GBA1 (Lysosomal acid glucosylceramidase) in Sus scrofa [Q70KH2]

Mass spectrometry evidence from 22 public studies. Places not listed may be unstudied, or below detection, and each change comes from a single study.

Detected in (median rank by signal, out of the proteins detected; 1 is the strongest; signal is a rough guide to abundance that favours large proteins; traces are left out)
- pituitary gland — no. 200 of 6400 (1 study)
- granulosa cells — no. 570 of 3700 (2 studies, 240 to 910)
- anterior pituitary cells — no. 1100 of 6400 (1 study)
- pancreatic ductal organoids — no. 1300 of 8300 (1 study)
- adenohypophysis — no. 920 of 2600 (1 study)
- IPEC-J2 cells — no. 890 of 2000 (1 study)
- caudate nucleus — no. 1700 of 5100 (1 study)
- vocal fold — no. 940 of 1600 (1 study)
- fermented sausage (Sus scrofa with Lactococcus lactis) — no. 1100 of 1900 (1 study)
- sperm — no. 1000 of 1800 (1 study)
- liver — no. 2000 of 5600 (1 study)
- lung — no. 1800 of 4200 (2 studies, 1500 to 2000)
- lung lower lobe — no. 1600 of 3200 (1 study)
- cerebral cortex — no. 1900 of 4600 (1 study)
- lung upper lobe — no. 1500 of 2900 (1 study)
- IPEC-J2 cells (Sus scrofa with Salmonella enterica) — no. 1300 of 2100 (1 study)
- pancreas — no. 2300 of 6500 (2 studies, 1600 to 3000)
- heart — no. 1500 of 2400 (1 study)
- lung — no. 2100 of 4600 (1 study)
- longissimus dorsi muscle — no. 2700 of 5100 (1 study)
- endometrium — no. 2700 of 5100 (1 study)

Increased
- Duchenne muscular dystrophy model (DMD exon 52 deletion) vs wild type — skeletal muscle (tibialis cranialis) of 3.5-month-old pigs — 2.1× (n=3)